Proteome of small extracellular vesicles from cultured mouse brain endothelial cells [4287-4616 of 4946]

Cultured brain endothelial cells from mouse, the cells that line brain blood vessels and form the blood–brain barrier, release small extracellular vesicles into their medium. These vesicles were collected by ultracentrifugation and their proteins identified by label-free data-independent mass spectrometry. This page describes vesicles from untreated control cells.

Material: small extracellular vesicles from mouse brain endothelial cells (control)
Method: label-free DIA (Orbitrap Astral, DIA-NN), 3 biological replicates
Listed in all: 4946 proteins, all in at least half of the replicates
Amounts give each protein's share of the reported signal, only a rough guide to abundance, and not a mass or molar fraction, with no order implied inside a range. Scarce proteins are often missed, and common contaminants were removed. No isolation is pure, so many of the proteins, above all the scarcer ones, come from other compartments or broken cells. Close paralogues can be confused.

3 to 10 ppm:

| gene | protein name |
| --- | --- |
| Abcc4 | ATP-binding cassette sub-family C member 4 |
| Actg2 | Actin, gamma-enteric smooth muscle |
| Adam15 | Disintegrin and metalloproteinase domain-containing protein 15 |
| Adamts7 | A disintegrin and metalloproteinase with thrombospondin motifs 7 |
| Adipor1 | Adiponectin receptor protein 1 |
| Agpat1 | 1-acyl-sn-glycerol-3-phosphate acyltransferase alpha |
| Ajuba | LIM domain-containing protein ajuba |
| Arhgap23 | Rho GTPase-activating protein 23 |
| Atp5mg | ATP synthase F(0) complex subunit g, mitochondrial |
| Bmp4 | Bone morphogenetic protein 4 |
| Bms1 | BMS1 homolog, ribosome assembly protein (Yeast) |
| Ccdc80 | Coiled-coil domain-containing protein 80 |
| Cdan1 | Codanin-1 |
| Cdc40 | Pre-mRNA-processing factor 17 |
| Chac2 | Putative glutathione-specific gamma-glutamylcyclotransferase 2 |
| Col8a1 | Collagen alpha-1(VIII) chain |
| Commd1 | COMM domain-containing protein 1 |
| Dcaf5 | DDB1- and CUL4-associated factor 5 |
| Dph2 | 2-(3-amino-3-carboxypropyl)histidine synthase subunit 2 |
| Eci1 | Enoyl-CoA delta isomerase 1, mitochondrial |
| Epg5 | Ectopic P granules protein 5 homolog |
| Epn2 | Epsin-2 |
| Erlin1 | Erlin-1 |
| Fah | Fumarylacetoacetase |
| Fam89b | Leucine repeat adapter protein 25 |
| Fbxl15 | F-box/LRR-repeat protein 15 |
| Fkbp8 | Peptidyl-prolyl cis-trans isomerase FKBP8 |
| Flvcr1 | Choline/ethanolamine transporter FLVCR1 |
| Golga2 | Golgin subfamily A member 2 |
| Gxylt1 | Glucoside xylosyltransferase 1 |
| Hapln1 | Hyaluronan and proteoglycan link protein 1 |
| Helb | DNA helicase B |
| Hemk2 | Methyltransferase HEMK2 |
| Hs3st1 | Heparan sulfate glucosamine 3-O-sulfotransferase 1 |
| Ints14 | Integrator complex subunit 14 |
| Ints8 | Integrator complex subunit 8 |
| Kank1 | KN motif and ankyrin repeat domains 1 |
| Klhdc4 | Kelch domain-containing protein 4 |
| Kynu | Kynureninase |
| Limd1 | LIM domain-containing protein 1 |
| Lzic | Protein LZIC |
| Mapk7 | Mitogen-activated protein kinase 7 |
| Matn3 | Matrilin-3 |
| Mcc | Mutated in colorectal cancers |
| Med16 | Mediator of RNA polymerase II transcription subunit 16 |
| Mfsd8 | Major facilitator superfamily domain-containing protein 8 |
| Mif4gd | MIF4G domain-containing protein |
| Mon1a | Vacuolar fusion protein MON1 homolog A |
| Mtmr11 | Myotubularin-related protein 11 |
| Mvd | Diphosphomevalonate decarboxylase |
| Nagpa | N-acetylglucosamine-1-phosphodiester alpha-N-acetylglucosaminidase |
| Nelfa | Negative elongation factor A |
| Nipsnap3b | Protein NipSnap homolog 3B |
| Nsun6 | tRNA (cytosine(72)-C(5))-methyltransferase NSUN6 |
| Nudcd3 | NudC domain-containing protein 3 |
| Oit3 | Oncoprotein-induced transcript 3 protein |
| Osbpl8 | Oxysterol-binding protein-related protein 8 |
| Pank3 | Pantothenate kinase 3 |
| Pdhx | Pyruvate dehydrogenase protein X component, mitochondrial |
| Pggt1b | Geranylgeranyl transferase type-1 subunit beta |
| Pkn3 | Serine/threonine-protein kinase N3 |
| Pla2g6 | 85/88 kDa calcium-independent phospholipase A2 |
| Pold3 | DNA polymerase delta subunit 3 |
| Rab33b | Ras-related protein Rab-33B |
| Rars2 | Probable arginine--tRNA ligase, mitochondrial |
| Rbfox2 | RNA binding protein fox-1 homolog 2 |
| Rbm14 | RNA-binding protein 14 |
| Rbm15 | RNA-binding protein 15 |
| Scrn2 | Secernin-2 |
| Sdf4 | 45 kDa calcium-binding protein |
| Sema3b | Semaphorin-3B |
| Tbce | Tubulin-specific chaperone E |
| Tgs1 | Trimethylguanosine synthase |
| Tgtp2/Tgtp1 | T-cell-specific guanine nucleotide triphosphate-binding protein 2 |
| Tmem120a | Transmembrane protein 120A |
| Tor1aip2 | Torsin-1A-interacting protein 2 |
| Tradd | Tumor necrosis factor receptor type 1-associated DEATH domain protein |
| Trappc6b | Trafficking protein particle complex subunit 6B |
| Tsc1 | Hamartin |
| Uqcrq | Cytochrome b-c1 complex subunit 8 |
| Usp32 | Ubiquitin carboxyl-terminal hydrolase 32 |
| Wdr47 | WD repeat-containing protein 47 |
| Wfs1 | Wolframin |
| Wwox | WW domain-containing oxidoreductase |
| Wwp1 | NEDD4-like E3 ubiquitin-protein ligase WWP1 |
| Xrcc6 | X-ray repair cross-complementing protein 6 |
| Yy1 | Transcriptional repressor protein YY1 |

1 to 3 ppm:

| gene | description |
| --- | --- |
| Abhd12 | Lysophosphatidylserine lipase ABHD12 |
| Acsl1 | Long-chain-fatty-acid--CoA ligase 1 |
| Actr5 | Actin-related protein 5 |
| Adamts1 | A disintegrin and metalloproteinase with thrombospondin motifs 1 |
| Agap1 | Arf-GAP with GTPase, ANK repeat and PH domain-containing protein 1 |
| Akap12 | A-kinase anchor protein 12 |
| Aldh3b1 | Aldehyde dehydrogenase family 3 member B1 |
| Arhgap28 | Rho GTPase-activating protein 28 |
| Arhgef39 | Rho guanine nucleotide exchange factor 39 |
| Armc6 | Armadillo repeat-containing protein 6 |
| Asb6 | Ankyrin repeat and SOCS box protein 6 |
| Atg4b | Cysteine protease ATG4B |
| Atp11b | Phospholipid-transporting ATPase IF |
| Aurka | Aurora kinase A |
| Bbox1 | Gamma-butyrobetaine dioxygenase |
| Bcl2l1 | Bcl-2-like protein 1 |
| Bcl7c | B-cell CLL/lymphoma 7 protein family member C |
| Bloc1s1 | Biogenesis of lysosome-related organelles complex 1 subunit 1 |
| Bloc1s3 | Biogenesis of lysosome-related organelles complex 1 subunit 3 |
| Brat1 | Integrator complex assembly factor BRAT1 |
| C9orf72 | Guanine nucleotide exchange factor C9orf72 homolog |
| Calhm2 | Calcium homeostasis modulator protein 2 |
| Caskin2 | Caskin-2 |
| Cblb | E3 ubiquitin-protein ligase CBL-B |
| Ccdc47 | PAT complex subunit CCDC47 |
| Ccnt1 | Cyclin-T1 |
| Cggbp1 | CGG triplet repeat-binding protein 1 |
| Chaf1a | Chromatin assembly factor 1 subunit A |
| Champ1 | Chromosome alignment-maintaining phosphoprotein 1 |
| Chd1 | Chromodomain-helicase-DNA-binding protein 1 |
| Chuk | Inhibitor of nuclear factor kappa-B kinase subunit alpha |
| Ciao2a | Cytosolic iron-sulfur assembly component 2A |
| Clcn3 | H(+)/Cl(-) exchange transporter 3 |
| Clptm1 | Putative lipid scramblase CLPTM1 |
| Clpx | ATP-dependent clpX-like chaperone, mitochondrial |
| Cnot3 | CCR4-NOT transcription complex subunit 3 |
| Cpsf7 | Cleavage and polyadenylation specificity factor subunit 7 |
| Crbn | Protein cereblon |
| Ctif | CBP80/20-dependent translation initiation factor |
| Cyth1 | Cytohesin-1 |
| Dapk2 | Death-associated protein kinase 2 |
| Dars2 | Aspartate--tRNA ligase, mitochondrial |
| Dbt | Lipoamide acyltransferase component of branched-chain alpha-keto acid dehydrogenase complex, mitochondrial |
| Ddrgk1 | DDRGK domain-containing protein 1 |
| Ddx56 | Probable ATP-dependent RNA helicase DDX56 |
| Ddx59 | Probable ATP-dependent RNA helicase DDX59 |
| Dennd6a | Protein DENND6A |
| Dgkz | Diacylglycerol kinase zeta |
| Dlgap4 | Disks large-associated protein 4 |
| Dph1 | 2-(3-amino-3-carboxypropyl)histidine synthase subunit 1 |
| Dtd2 | D-aminoacyl-tRNA deacylase 2 |
| Ect2 | Protein ECT2 |
| Elp4 | Elongator complex protein 4 |
| Emc4 | ER membrane protein complex subunit 4 |
| Eogt | EGF domain-specific O-linked N-acetylglucosamine transferase |
| Espl1 | Separin |
| Eva1a | Protein eva-1 homolog A |
| Fabp4 | Fatty acid-binding protein, adipocyte |
| Fads1 | Acyl-CoA (8-3)-desaturase |
| Fam107b | Protein FAM107B |
| Fam120c | Constitutive coactivator of PPAR-gamma-like protein 2 |
| Fam83d | Protein FAM83D |
| Fancd2 | Fanconi anemia group D2 protein homolog |
| Fbxo21 | F-box only protein 21 |
| Fchsd2 | F-BAR and double SH3 domains protein 2 |
| Fdxr | NADPH:adrenodoxin oxidoreductase, mitochondrial |
| Fhip1b | FHF complex subunit HOOK-interacting protein 1B |
| Fkbp5 | Peptidyl-prolyl cis-trans isomerase FKBP5 |
| Fry | Protein furry homolog |
| Gabpa | GA-binding protein alpha chain |
| Gatad2a | Transcriptional repressor p66 alpha |
| Gdpd5 | Glycerophosphodiester phosphodiesterase domain-containing protein 5 |
| Gga2 | ADP-ribosylation factor-binding protein GGA2 |
| Glrx | Glutaredoxin-1 |
| Gnb4 | Guanine nucleotide-binding protein subunit beta-4 |
| Gpc1 | Glypican-1 |
| Gpr146 | G-protein coupled receptor 146 |
| Gtf2b | Transcription initiation factor IIB |
| Gtf2f1 | General transcription factor IIF subunit 1 |
| Gtf2f2 | General transcription factor IIF subunit 2 |
| Heatr3 | HEAT repeat-containing protein 3 |
| Ifrd2 | Interferon-related developmental regulator 2 |
| Ift27 | Intraflagellar transport protein 27 homolog |
| Il16 | Pro-interleukin-16 |
| Incenp | Inner centromere protein |
| Iqgap2 | Ras GTPase-activating-like protein IQGAP2 |
| Ireb2 | Iron-responsive element-binding protein 2 |
| Itfg2 | KICSTOR complex protein ITFG2 |
| Itga2 | Integrin alpha-2 |
| Itgb5 | Integrin beta-5 |
| Jag1 | Protein jagged-1 |
| Jcad | Junctional cadherin 5-associated protein |
| Kctd10 | BTB/POZ domain-containing adapter for CUL3-mediated RhoA degradation protein 3 |
| Kctd17 | Potassium channel tetramerisation domain containing 17 |
| Kdsr | 3-ketodihydrosphingosine reductase |
| Kif22 | Kinesin-like protein KIF22 |
| Klhdc2 | Kelch domain-containing protein 2 |
| Klhl9 | Kelch-like protein 9 |
| Kpna1 | Importin subunit alpha-5 |
| Las1l | Ribosomal biogenesis protein LAS1L |
| Lbr | Delta(14)-sterol reductase LBR |
| Ldlrap1 | Low density lipoprotein receptor adapter protein 1 |
| Lpgat1 | Acyl-CoA:lysophosphatidylglycerol acyltransferase 1 |
| Lpin2 | Phosphatidate phosphatase LPIN2 |
| Lyar | Cell growth-regulating nucleolar protein |
| Lzts2 | Leucine zipper putative tumor suppressor 2 |
| Maged1 | Melanoma-associated antigen D1 |
| Man1a2 | Mannosyl-oligosaccharide 1,2-alpha-mannosidase IB |
| Mcat | Malonyl-CoA-acyl carrier protein transacylase, mitochondrial |
| Mcrip1 | Mapk-regulated corepressor-interacting protein 1 |
| Meak7 | MTOR-associated protein MEAK7 |
| Med15 | Mediator of RNA polymerase II transcription subunit 15 |
| Med29 | Mediator of RNA polymerase II transcription subunit 29 |
| Metrnl | Meteorin-like protein |
| Mettl26 | Methyltransferase-like 26 |
| Mindy2 | Ubiquitin carboxyl-terminal hydrolase MINDY-2 |
| Mmp13 | Collagenase 3 |
| Mrps23 | Small ribosomal subunit protein mS23 |
| Mrps30 | Large ribosomal subunit protein mL65 |
| Mthfr | Methylenetetrahydrofolate reductase (NADPH) |
| Mtmr3 | Phosphatidylinositol-3,5-bisphosphate 3-phosphatase MTMR3 |
| Nadk2 | NAD kinase 2, mitochondrial |
| Nat10 | RNA cytidine acetyltransferase |
| Nav1 | Neuron navigator 1 |
| Nbeal1 | Neurobeachin like 1 |
| Ndc1 | Nucleoporin NDC1 |
| Ndufa8 | NADH dehydrogenase [ubiquinone] 1 alpha subcomplex subunit 8 |
| Necap1 | Adaptin ear-binding coat-associated protein 1 |
| Nelfe | Negative elongation factor E |
| Nhsl1 | NHS-like protein 1 |
| Nmd3 | 60S ribosomal export protein NMD3 |
| Nme6 | Nucleoside diphosphate kinase 6 |
| Nob1 | RNA-binding protein NOB1 |
| Nop9 | Nucleolar protein 9 |
| Nudt3 | Diphosphoinositol polyphosphate phosphohydrolase 1 |
| Nup58 | Nucleoporin p58/p45 |
| Oas2 | 2'-5'-oligoadenylate synthase 2 |
| Ovca2 | Esterase OVCA2 |
| Parn | Poly(A)-specific ribonuclease PARN |
| Pc | Pyruvate carboxylase, mitochondrial |
| Pcdhb22 | Protocadherin beta 22 |
| Pclaf | PCNA-associated factor |
| Pcnx3 | Pecanex-like protein 3 |
| Pex1 | Peroxisomal ATPase PEX1 |
| Phkg2 | Phosphorylase b kinase gamma catalytic chain, liver/testis isoform |
| Pigk | GPI-anchor transamidase |
| Pik3r2 | Phosphatidylinositol 3-kinase regulatory subunit beta |
| Pin4 | Peptidyl-prolyl cis-trans isomerase NIMA-interacting 4 |
| Pisd | Phosphatidylserine decarboxylase proenzyme, mitochondrial |
| Plekha3 | Pleckstrin homology domain-containing family A member 3 |
| Plekhg1 | Pleckstrin homology domain containing, family G (with RhoGef domain) member 1 |
| Polr1d | DNA-directed RNA polymerases I and III subunit RPAC2 |
| Pomgnt1 | Protein O-linked-mannose beta-1,2-N-acetylglucosaminyltransferase 1 |
| Ppp1r13l | RelA-associated inhibitor |
| Ppp1r16b | Protein phosphatase 1 regulatory inhibitor subunit 16B |
| Ppp2r5b | Serine/threonine-protein phosphatase 2A 56 kDa regulatory subunit beta isoform |
| Prmt7 | Protein arginine N-methyltransferase 7 |
| Prrg3 | Transmembrane gamma-carboxyglutamic acid protein 3 |
| Pwp2 | Periodic tryptophan protein 2 homolog |
| Q3UE31 | Uncharacterized protein KIAA0930 homolog |
| Q5EBG8 | Uncharacterized protein C1orf50 homolog |
| Rab3ip | Rab-3A-interacting protein |
| Rabepk | Rab9 effector protein with kelch motifs |
| Rad18 | E3 ubiquitin-protein ligase RAD18 |
| Rap1gap2 | Rap1 GTPase-activating protein 2 |
| Rapgef2 | Rap guanine nucleotide exchange factor 2 |
| Rarres1 | Retinoic acid receptor responder (tazarotene induced) 1 |
| Rasal2 | RAS protein activator like 2 |
| Rasgrp3 | RAS, guanyl releasing protein 3 |
| Rbms1 | RNA-binding motif, single-stranded-interacting protein 1 |
| Rbpms | RNA-binding protein with multiple splicing |
| Rint1 | RAD50-interacting protein 1 |
| Rprd2 | Regulation of nuclear pre-mRNA domain-containing protein 2 |
| Sapcd2 | Suppressor APC domain-containing protein 2 |
| Scin | Scinderin |
| Sco2 | Protein SCO2 homolog, mitochondrial |
| Sepsecs | O-phosphoseryl-tRNA(Sec) selenium transferase |
| Serpinb6b | NK13 |
| Setd7 | Histone-lysine N-methyltransferase SETD7 |
| Sgms2 | Phosphatidylcholine:ceramide cholinephosphotransferase 2 |
| Sh3pxd2b | SH3 and PX domain-containing protein 2B |
| Sharpin | Sharpin |
| Slc12a6 | Solute carrier family 12 member 6 |
| Slc25a12 | Electrogenic aspartate/glutamate antiporter SLC25A12, mitochondrial |
| Slc35b2 | Adenosine 3'-phospho 5'-phosphosulfate transporter 1 |
| Slc8a1 | Sodium/calcium exchanger 1 |
| Smtn | Smoothelin |
| Snx10 | Sorting nexin-10 |
| Snx7 | Sorting nexin-7 |
| Spast | Spastin |
| Sphk2 | Sphingosine kinase 2 |
| Spon2 | Spondin-2 |
| Sppl2b | Signal peptide peptidase-like 2B |
| Spry3 | Protein sprouty homolog 3 |
| Srcap | Snf2-related CREBBP activator protein |
| Srrm2 | Serine/arginine repetitive matrix protein 2 |
| Strada | STE20-related kinase adapter protein alpha |
| Suds3 | Sin3 histone deacetylase corepressor complex component SDS3 |
| Szt2 | KICSTOR complex protein SZT2 |
| Tarbp1 | tRNA (guanosine(18)-2'-O)-methyltransferase TARBP1 |
| Tbc1d24 | TBC1 domain family member 24 |
| Tbc1d4 | TBC1 domain family member 4 |
| Tcf25 | Ribosome quality control complex subunit TCF25 |
| Tcof1 | Treacle protein |
| Tex2 | Testis-expressed protein 2 |
| Tex30 | Testis-expressed protein 30 |
| Tgfbrap1 | Transforming growth factor-beta receptor-associated protein 1 |
| Thg1l | Probable tRNA(His) guanylyltransferase |
| Thy1 | Thy-1 membrane glycoprotein |
| Tjap1 | Tight junction-associated protein 1 |
| Tlr13 | Toll-like receptor 13 |
| Tmem14c | Transmembrane protein 14C |
| Tmem165 | Putative divalent cation/proton antiporter TMEM165 |
| Tmem168 | Transmembrane protein 168 |
| Tmem237 | Transmembrane protein 237 |
| Tmem254 | Transmembrane protein 254 |
| Tmem63b | Mechanosensitive cation channel TMEM63B |
| Tmx2 | Thioredoxin-related transmembrane protein 2 |
| Tnfrsf1a | Tumor necrosis factor receptor superfamily member 1A |
| Tp53bp2 | Apoptosis-stimulating of p53 protein 2 |
| Tra2a | Transformer-2 protein homolog alpha |
| Trafd1 | TRAF-type zinc finger domain-containing protein 1 |
| Trim21 | E3 ubiquitin-protein ligase TRIM21 |
| Trim26 | Tripartite motif-containing protein 26 |
| Trmt1 | tRNA (guanine(26)-N(2))-dimethyltransferase |
| Trmt11 | tRNA (guanine(10)-N(2))-methyltransferase TRMT11 |
| Tst | Thiosulfate sulfurtransferase |
| Ttc9c | Tetratricopeptide repeat protein 9C |
| Ube2h | Ubiquitin-conjugating enzyme E2 H |
| Ube3b | Ubiquitin-protein ligase E3B |
| Ubxn6 | UBX domain-containing protein 6 |
| Uck1 | Uridine-cytidine kinase 1 |
| Urb2 | URB2 ribosome biogenesis 2 homolog (S. cerevisiae) |
| Usp48 | Ubiquitin carboxyl-terminal hydrolase 48 |
| Uxt | Protein UXT |
| Vma21 | Vacuolar ATPase assembly integral membrane protein Vma21 |
| Vps8 | Vacuolar protein sorting-associated protein 8 homolog |
| Wdr20 | WD repeat domain 20 |
| Wtap | Pre-mRNA-splicing regulator WTAP |
| Ypel5 | Protein yippee-like 5 |
| Zc3h18 | Zinc finger CCCH domain-containing protein 18 |
| Znf622 | Cytoplasmic 60S subunit biogenesis factor ZNF622 |

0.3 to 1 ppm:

| gene | name |
| --- | --- |
| Slc27a4 | Long-chain fatty acid transport protein 4 |